C4B63_14g188 (Uncharacterized protein) in Trypanosoma cruzi [A0A2V2VRF3]

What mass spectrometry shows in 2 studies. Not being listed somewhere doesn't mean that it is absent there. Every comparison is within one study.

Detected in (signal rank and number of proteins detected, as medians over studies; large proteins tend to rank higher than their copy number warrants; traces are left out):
- cultured cells; rank 510 of 3200 (1 study)
- cultured cells (Trypanosoma cruzi with Rattus norvegicus); rank 880 of 3100 (1 study)
- trypomastigotes; rank 1600 of 2300 (1 study)

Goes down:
- Trypanosoma cruzi Sylvio X10 metacyclic trypomastigotes purified from culture vs Trypanosoma cruzi Sylvio X10 epimastigotes from axenic culture | metacyclic trypomastigotes vs epimastigotes | 2.6× (n=4)
- Trypanosoma cruzi Sylvio X10 amastigotes purified from infected H9-C2 cardiomyocyte cultures vs Trypanosoma cruzi Sylvio X10 epimastigotes from axenic culture | amastigotes vs epimastigotes | 1.7× (n=4)
- Trypanosoma cruzi Sylvio X10 cell culture-derived trypomastigotes from infected H9-C2 cardiomyocyte cultures vs Trypanosoma cruzi Sylvio X10 epimastigotes from axenic culture | cell-derived trypomastigotes vs epimastigotes | 1.5× (n=4)